**Quinolinate synthase (nadA) in Pseudomonas putida**

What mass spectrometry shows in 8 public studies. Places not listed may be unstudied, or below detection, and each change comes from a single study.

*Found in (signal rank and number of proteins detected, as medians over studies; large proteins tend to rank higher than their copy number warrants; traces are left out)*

* cultured cells: rank 1300 of 2400 (6 studies, 510 to 1700)

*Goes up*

* p-coumarate added to D-alanine and L-malate vs D-alanine and L-malate alone — engineered Pseudomonas putida KT2440 strain grown in M9 minimal medium — 3.5-fold (n=3)

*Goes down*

* 48 h vs 8 h in tubes — Pseudomonas putida KT2440 engineered strain 2595 — 5.2-fold (n=3)
* CRISPRi PP_0368+PP_0751+PP_0812+PP_0815 vs control strain — Pseudomonas putida KT2440 CRISPRi strains engineered for isoprenol production — 1.7-fold (n=3)
* CRISPRi PP_0368+PP_0812+PP_0813+PP_0815 vs control strain — Pseudomonas putida KT2440 CRISPRi strains engineered for isoprenol production — 1.9-fold (n=3)
* CRISPRi PP_0368+PP_0812+PP_0814 vs control strain — Pseudomonas putida KT2440 CRISPRi strains engineered for isoprenol production — 1.5-fold (n=3)
* CRISPRi PP_0368+PP_0812+PP_0815+PP_2136 vs control strain — Pseudomonas putida KT2440 CRISPRi strains engineered for isoprenol production — 1.7-fold (n=3)
* CRISPRi PP_0813+PP_0814+PP_0815 vs control strain — Pseudomonas putida KT2440 CRISPRi strains engineered for isoprenol production — 1.5-fold (n=3)